## CL 70:7

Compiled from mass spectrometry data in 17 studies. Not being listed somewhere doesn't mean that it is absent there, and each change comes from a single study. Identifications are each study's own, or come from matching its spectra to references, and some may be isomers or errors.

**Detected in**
* kidney (Mus musculus) [2 studies]
* skeletal muscle (Mus musculus) [2 studies]
* eggs (Aedes albopictus) [1 study]
* Huh7 cells (Homo sapiens) [1 study]
* skeletal muscle (Homo sapiens) [1 study]
* muscle (Homo sapiens) [1 study]
* liver (Homo sapiens) [1 study]
* tongue (Homo sapiens) [1 study]
* BT-549 cells (Homo sapiens) [1 study]
* aortic valve (Homo sapiens) [1 study]
* retina (Mus musculus) [1 study]
* sciatic nerve (Mus musculus) [1 study]
* blood plasma (Mus musculus) [1 study]
* epididymal adipose tissue (Mus musculus) [1 study]
* cerebral cortex (Mus musculus) [1 study]
* liver (Mus musculus) [1 study]
* inguinal adipose tissue (Mus musculus) [1 study]
* perigonadal adipose tissue (Mus musculus) [1 study]
* heart (Mus musculus) [1 study]
* cultured cells (Mycoplasma mycoides) [1 study]
* gastrocnemius muscle (Rattus norvegicus) [1 study]
* kidney (Rattus norvegicus) [1 study]
* brown adipose tissue (Rattus norvegicus) [1 study]

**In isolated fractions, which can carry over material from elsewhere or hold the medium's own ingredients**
* gastrocnemius muscle, mitochondria (Rattus norvegicus) [1 study]

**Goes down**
* cerebral cortex of male C57BL/6J mice | aged (112 weeks) vs young (8 weeks) | 2.2x (n=5)
* femoral muscle of male C57BL/6J mice | aged (112 weeks) vs young (8 weeks) | 1.6x (n=5)